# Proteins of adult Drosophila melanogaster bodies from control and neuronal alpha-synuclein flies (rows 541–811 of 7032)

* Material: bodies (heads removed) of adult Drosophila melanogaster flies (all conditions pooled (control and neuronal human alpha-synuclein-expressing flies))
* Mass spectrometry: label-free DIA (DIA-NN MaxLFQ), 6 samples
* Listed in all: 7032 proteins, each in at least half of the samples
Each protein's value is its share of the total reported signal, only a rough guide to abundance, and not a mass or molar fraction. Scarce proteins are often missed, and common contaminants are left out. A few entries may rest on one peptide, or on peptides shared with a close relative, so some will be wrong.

Gene,Description,Amount (%)
Prat2,Amidophosphoribosyltransferase,0.028
Inx2,Innexin inx2,0.027
Ran,GTP-binding nuclear protein Ran,0.027
Mfe2,Peroxisomal multifunctional enzyme type 2,0.027
Dmel\CG6726,N-acyl-aliphatic-L-amino acid amidohydrolase,0.027
Prps,Ribose-phosphate diphosphokinase,0.027
Hrb27C,Heterogeneous nuclear ribonucleoprotein 27C,0.027
FASN2,3-oxoacyl-[acyl-carrier-protein] reductase,0.027
His2A,Histone H2A,0.027
Cndp2,"Carnosine dipeptidase 2, isoform A",0.027
BcDNA:RE30174,CG16985 protein,0.027
Acp,GH10507p,0.027
Desat1,"Desaturase 1, isoform A",0.027
Prat,Amidophosphoribosyltransferase,0.027
LManV,Alpha-mannosidase,0.027
Hrb87F,Heterogeneous nuclear ribonucleoprotein 87F,0.027
CCT6,Chaperonin containing TCP1 subunit 6,0.026
cher,Filamin-A,0.026
BEST:GH11240,5-aminoimidazole-4-carboxamide ribonucleotide formyltransferase,0.026
Nap1,LD21576p,0.026
SelR,Methionine-R-sulfoxide reductase B1,0.026
Dmel\CG5355,Prolyl endopeptidase,0.026
ScpX,Acetyl-CoA C-myristoyltransferase,0.026
Dmel\CG1674,"Uncharacterized protein, isoform L",0.026
CT9987,GH07301p,0.026
Dmel\CG13887,Endoplasmic reticulum transmembrane protein,0.026
Fim,FI19014p1,0.026
Psat,Phosphoserine aminotransferase,0.026
RpLP2,Large ribosomal subunit protein P2,0.026
Galphao,G protein alpha o subunit,0.026
Mthfs,5-formyltetrahydrofolate cyclo-ligase,0.025
Srp19,Signal recognition particle 19 kDa protein,0.025
Dmel\CG3862,RCC1-like domain-containing protein,0.025
CCT7,T-complex protein 1 subunit eta,0.025
ND-B18,NADH dehydrogenase [ubiquinone] 1 beta subcomplex subunit 7,0.025
Mtch,LD43650p,0.025
Dmel\CG11127,GH12965p,0.025
Lsp1beta,Larval serum protein 1 beta chain,0.025
alpha-Spec,Spectrin alpha chain,0.025
Hsc70Cb,"Hsc70Cb, isoform G",0.025
Dmel\CG7768,Peptidyl-prolyl cis-trans isomerase,0.025
mEFTu1,Elongation factor Tu,0.025
Sccpdh2,RH49330p,0.025
AQP,Aquaporin,0.025
LD24471,LD24471p,0.025
Gp93,Heat shock protein 83,0.025
GlnRS,Probable glutamine--tRNA ligase,0.024
Dmel\CG10237,LD41874p,0.024
Rac2,Ras-related protein Rac2,0.024
eEF1delta,Probable elongation factor 1-delta,0.024
Tudor-SN,Staphylococcal nuclease domain-containing protein 1,0.024
Dic1,BcDNA.GH02431,0.024
Dmel\CG1440,Bleomycin hydrolase,0.024
Obp56g,Odorant-binding protein 56g,0.024
Moe,Moesin/ezrin/radixin homolog 1,0.024
Dmel\CG6028,GH23390p,0.024
GstE3,FI01423p,0.024
beta-Spec,Spectrin beta chain,0.024
hmw,Protein hemingway,0.024
Dmel\CG11151,GEO07753p1,0.024
Nup93-2,Nuclear pore protein,0.024
Hmu,Adipocyte plasma membrane-associated protein Hemomucin,0.024
sqd,RNA-binding protein squid,0.024
Qsox2,Sulfhydryl oxidase,0.024
RpS28b,Small ribosomal subunit protein eS28,0.024
anon-WO02059370.13,Carboxypeptidase,0.024
Dref,"DNA replication-related element factor, isoform A",0.024
yrt,Moesin/ezrin/radixin homolog 1,0.024
FASN3,3-oxoacyl-[acyl-carrier-protein] reductase,0.023
Fas1,Fasciclin-1,0.023
CT14230,DUF753 domain-containing protein,0.023
SP1029,Aminopeptidase,0.023
Dmel\CG1648,"Uncharacterized protein, isoform B",0.023
S-Lap3,Cysteinylglycine-S-conjugate dipeptidase,0.023
RpS26,Small ribosomal subunit protein eS26,0.023
mfas,FI19380p1,0.023
Dmel\CG8888,GH26015p,0.023
Jhbp13,GH20621p,0.023
Amph,Endophilin-A,0.023
GstT4,GH16740p,0.023
zormin,"Zormin, isoform J",0.023
Rap1,Ras-related protein Rap1,0.023
Dmel\CG11594,FGGY carbohydrate kinase domain-containing protein,0.023
GC2,Mitochondrial glutamate carrier 2,0.023
Dmel\CG5973,HL01515p,0.023
Dmel\CG6178,Luciferin 4-monooxygenase,0.023
Dmel\CG31548,Ketoreductase domain-containing protein,0.023
su(r),Dihydropyrimidine dehydrogenase,0.023
ome,Venom dipeptidyl peptidase 4,0.023
capt,Adenylyl cyclase-associated protein,0.023
RpL37-1,Large ribosomal subunit protein eL37A,0.022
Cyt-b5-r,Cytochrome b5-related protein,0.022
Cyp6g1,Cytochrome P450 6g1,0.022
G6pd,Glucose-6-phosphate 1-dehydrogenase,0.022
Ar4,LD24696p,0.022
CG15655,"Uncharacterized protein, isoform D",0.022
Cyp6a20,Probable cytochrome P450 6a20,0.022
S-Lap1,Cysteinylglycine-S-conjugate dipeptidase,0.022
CT41369,IP12247p,0.022
CG4928,UNC93-like protein,0.022
Dmel\CG1703,ATP-binding cassette sub-family F member 1,0.022
Rpn1,26S proteasome non-ATPase regulatory subunit 2,0.022
Rbcn-3A,Rabconnectin-3A,0.022
Dmel\CG17544,Acyl-coenzyme A oxidase,0.022
Ant2,ADP/ATP translocase,0.022
S-Lap7,Cysteinylglycine-S-conjugate dipeptidase,0.022
Scot,"Succinyl-CoA:3-ketoacid-coenzyme A transferase, mitochondrial",0.022
CT7856,RE68558p,0.022
Sccpdh1,AT14148p,0.022
aspr,"Asperous, isoform A",0.022
Prp8,Pre-mRNA processing factor 8,0.022
Gbeta13F,Guanine nucleotide-binding protein subunit beta-1,0.022
FOHSDR,GH01837p,0.022
Vha68-1,V-type proton ATPase catalytic subunit A isoform 1,0.022
Cyt-c-d,Cytochrome c-1,0.022
CG5532,Transmembrane protein 14 homolog,0.022
pAbp,Polyadenylate-binding protein,0.022
whd,Carnitine O-palmitoyltransferase,0.022
adp,Adipose protein,0.021
Uba2,SUMO-activating enzyme subunit,0.021
Dhrs4,Dehydrogenase/reductase 4,0.021
VhaAC39-1,V-type proton ATPase subunit d 1,0.021
mdcds_23070,Uncharacterized protein,0.021
CNBP,CCHC-type zinc finger nucleic acid binding protein,0.021
RIC-3,"RIC3 acetylcholine receptor chaperone, isoform C",0.021
Acat1,"Acetyl-CoA acetyltransferase 1, isoform A",0.021
lincRNA.26,BPTI/Kunitz inhibitor domain-containing protein,0.021
mus302,RING-type E3 ubiquitin transferase,0.021
AK-3,Arginine kinase,0.021
Glo1,Glyoxalase I,0.021
RH61753p,MICOS complex subunit MIC10,0.021
NTPase,"NTPase, isoform F",0.021
Hacd1,Very-long-chain (3R)-3-hydroxyacyl-CoA dehydratase,0.021
FeCh,"Ferrochelatase, mitochondrial",0.021
nebu,HL01062p,0.021
Ssadh,Succinate-semialdehyde dehydrogenase,0.021
Droj2,"DnaJ-like-2, isoform A",0.021
Cyp9f2,Probable cytochrome P450 9f2,0.021
RpS29,Small ribosomal subunit protein uS14,0.021
Dmel\CG7322,RH57257p,0.021
Dmel\CG16904,Elongation of very long chain fatty acids protein,0.021
CG12138,Elongation of very long chain fatty acids protein,0.021
cora,Protein 4.1 homolog,0.021
Gld,"Glucose dehydrogenase [FAD, quinone]",0.021
mil,AT14585p,0.021
Pfrx,6-phosphofructo-2-kinase,0.021
betaTub97EF,Tubulin beta chain,0.021
Dmel\CG5399,GH25158p,0.021
eIF3m,Eukaryotic translation initiation factor 3 subunit M,0.021
Lsd-2,Lipid storage droplets surface-binding protein 2,0.02
GstE6,Glutathione S transferase E6,0.02
L2HGDH,"L-2-hydroxyglutarate dehydrogenase, mitochondrial",0.02
Dmel\CG16986,GEO12033p1,0.02
Dmel\CG5107,GH01257p,0.02
Hel25E,ATP-dependent RNA helicase WM6,0.02
Lip4,"Lipase 4, isoform C",0.02
CG32500,"NFU1 iron-sulfur cluster scaffold homolog, mitochondrial",0.02
l(1)G0320,Signal sequence receptor subunit alpha,0.02
DppIII,Dipeptidyl peptidase 3,0.02
GS,"Uncharacterized protein, isoform F",0.02
Prosbeta2,Proteasome subunit beta,0.02
bb8,Glutamate dehydrogenase,0.02
smid,"Smallminded, isoform A",0.02
Dmel\CG9391,Inositol-1-monophosphatase,0.02
CanA-14F,Serine/threonine-protein phosphatase 2B catalytic subunit 3,0.02
RpL35,60S ribosomal protein L35,0.02
Jheh2,Epoxide hydrolase,0.02
MSBP,LD12946p,0.02
Acp65Aa,Adult cuticle protein 65Aa,0.02
eEF1beta,Probable elongation factor 1-beta,0.02
Gel,Gelsolin,0.02
CK01296,Signal sequence receptor subunit gamma,0.02
Tapdelta,Signal sequence receptor subunit delta,0.02
Psa,Puromycin-sensitive aminopeptidase,0.02
Prosbeta4,Proteasome subunit beta,0.02
Uba1,Ubiquitin-activating enzyme E1,0.02
bic,Transcription factor BTF3,0.02
Kap-alpha3,Importin subunit alpha,0.02
CG5171-RC,Trehalose 6-phosphate phosphatase,0.019
Surf4,Surfeit locus protein 4 homolog,0.019
RpL37A,Large ribosomal subunit protein eL43,0.019
Dmel\CG2233,GH20802p,0.019
Cbp53E,Calbindin-32,0.019
SerRS,Seryl-tRNA synthetase,0.019
Ak3,"GTP:AMP phosphotransferase, mitochondrial",0.019
CAH1,Carbonic anhydrase,0.019
QIL1,MICOS complex subunit MIC13 homolog QIL1,0.019
Prosalpha4,Proteasome subunit alpha type-7-1,0.019
CtsF,Cathepsin F,0.019
Uev1A,GEO06356p1,0.019
Eip55E,Gamma-cystathionase,0.019
Vap33,LD30122p,0.019
Dmel\CG6180,GH25425p,0.019
alphaTry,Trypsin alpha,0.019
Adi1,Acireductone dioxygenase,0.019
mts,Serine/threonine-protein phosphatase PP2A,0.019
Prosbeta6,Proteasome subunit beta type-1,0.019
Tsp42Ee,Tetraspanin,0.019
CG5364,Dolichyl-diphosphooligosaccharide--protein glycosyltransferase subunit 1,0.019
Syx7,LD23667p,0.018
Arc42,"Short-chain specific acyl-CoA dehydrogenase, mitochondrial",0.018
emp,"Epithelial membrane protein, isoform B",0.018
Rop,Protein ROP,0.018
Csp,DnaJ homolog subfamily C member 5 homolog,0.018
CtsB,"Cathepsin B1, isoform A",0.018
Vinc,Vinculin,0.018
Spn75F,Male accessory gland protein,0.018
Gat,Transporter,0.018
LKRSDH,Lysine ketoglutarate reductase,0.018
Pfas,Phosphoribosylformylglycinamidine synthase,0.018
Dmel\CG31198,Aminopeptidase,0.018
Dmel\CG8778,SD19268p,0.018
CG9338,UPAR/Ly6 domain-containing protein CG9338,0.018
26-29-p,26-29kD-proteinase,0.018
Acp32CD,Accessory gland protein Acp32CD,0.018
Dmel\CG18547,IP11040p,0.018
Npc2g,"Niemann-Pick type C-2g, isoform A",0.018
Rab11,Rab11,0.018
Dp1,"Dodeca-satellite-binding protein 1, isoform A",0.018
alpha-Est7,Carboxylic ester hydrolase,0.018
Srlp,LP03547p,0.018
Tktl,transketolase,0.018
CG8306,Putative fatty acyl-CoA reductase CG8306,0.018
tzn,"Tenzing norgay, isoform C",0.018
shot,"Short stop, isoform H",0.018
Tom20,LD34461p,0.018
GstT1,Glutathione S transferase T1,0.018
Kyat,FI04487p,0.018
Acp26Ab,Accessory gland-specific peptide 26Ab,0.018
BVR,TA01656p1,0.018
Dmel\CG9314,CG9314 protein,0.018
twr,Signal peptidase complex catalytic subunit SEC11,0.018
BcDNA:RE63412,E2 ubiquitin-conjugating enzyme,0.018
Dmel\CG12105,"Uncharacterized protein, isoform A",0.017
Dmel\CG11891,AT27361p,0.017
CRAT,"Carnitine O-Acetyl-Transferase, isoform A",0.017
ben,Ubiquitin-conjugating enzyme E2 N,0.017
Dmel\CG7997,Alpha-galactosidase,0.017
BVRA,"Trans-1,2-dihydrobenzene-1,2-diol dehydrogenase",0.017
Dmel\CG13321,RE03883p,0.017
Rpn8,26S proteasome non-ATPase regulatory subunit 7,0.017
l(2)34Fc,Defense protein l(2)34Fc,0.017
Dmel\CG4598,"Enoyl-CoA delta isomerase 1, mitochondrial",0.017
CG13657,IP12282p,0.017
raptor,"Raptor, isoform B",0.017
CG13665,CHK domain-containing protein,0.017
Dmel\CG5597,GH04238p,0.017
Gss2,Glutathione synthetase,0.017
Cpr47Ea,Cuticular protein 47Ea,0.017
Txl,AT08565p,0.017
Dmel\CG5254,EG:BACR19J1.2 protein,0.017
eff,Ubiquitin-conjugating enzyme E2-17 kDa,0.017
eIF2beta,Eukaryotic translation initiation factor 2 subunit 2,0.017
Chc,Clathrin heavy chain,0.017
ReepA,"Receptor expression enhancing protein A, isoform I",0.017
Dmel\CG6329,Protein quiver,0.017
AspRS,"Aspartate--tRNA ligase, cytoplasmic",0.017
Dmel\CG3566,Cytochrome b5,0.017
Rpn3,Probable 26S proteasome non-ATPase regulatory subunit 3,0.017
Ldh,L-lactate dehydrogenase,0.017
Dmel\CG32820,LD08455p,0.017
Ak2,Adenylate kinase 2,0.017
Chd64,Transgelin,0.017
sta,Small ribosomal subunit protein uS2,0.016
Trx2,Thioredoxin-2,0.016
Cmpk,UMP-CMP kinase,0.016
ringer,Tubulin polymerization-promoting protein homolog,0.016
Dmel\CG15394,"Uncharacterized protein, isoform C",0.016
Gad1,Glutamate decarboxylase,0.016
Prosbeta5,Proteasome subunit beta,0.016
coro,Coronin,0.016